# ATP6V1B2, Vacuolar proton pump subunit B, Gallus gallus [A0A1D5PP57]

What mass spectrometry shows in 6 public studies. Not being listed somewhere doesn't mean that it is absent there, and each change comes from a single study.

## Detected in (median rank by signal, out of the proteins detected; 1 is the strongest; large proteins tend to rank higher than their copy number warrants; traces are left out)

brain — rank 200 of 6300 (1 study)
midbrain — rank 530 of 5800 (1 study)
chondrogenic micromass culture — rank 1200 of 5900 (1 study)
embryonic fibroblasts — rank 750 of 2300 (1 study)
liver — rank 1300 of 5300 (1 study)

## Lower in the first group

chondrogenic micromass cultures from chicken embryonic limb bud chondroprogenitor cells | day 6 vs day 1 of chondrogenic culture | 1.6× (n=3)

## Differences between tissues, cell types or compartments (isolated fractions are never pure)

Gallus gallus embryo cells | migrasomes (collagen) vs cell body | 1.3× higher (n=3)